**tRNA (adenine(58)-N(1))-methyltransferase (TRMT61B) in Gallus gallus**

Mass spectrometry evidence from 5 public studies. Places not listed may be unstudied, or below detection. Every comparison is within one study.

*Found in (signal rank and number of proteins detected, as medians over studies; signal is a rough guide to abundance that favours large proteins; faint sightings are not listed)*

midbrain; rank 1400 of 5800 (1 study)
DT40 cells; rank 2900 of 5100 (2 studies, 2700 to 3000)
chondrogenic micromass culture; rank 4100 of 5900 (1 study)

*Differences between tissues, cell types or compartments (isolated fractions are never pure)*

Gallus gallus embryo cells; migrasomes (trypsin) vs cell body: 1.6-fold higher (n=2)